== LOC123179747 – Peroxisomal membrane protein PEX14 in Triticum aestivum [A0A3B5ZMJ8] ==

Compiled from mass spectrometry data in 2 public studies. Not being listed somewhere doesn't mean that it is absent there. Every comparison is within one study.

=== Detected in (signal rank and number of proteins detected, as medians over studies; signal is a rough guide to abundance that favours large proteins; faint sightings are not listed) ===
- leaf  rank 2200 of 4100 (1 study)
- root  rank 3400 of 6100 (1 study)

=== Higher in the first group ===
- leaves of hydroponically grown wheat seedlings (cultivar Leningradskaya 6); drought (20% PEG-6000, 8 days) vs control: 1.3× (n=3)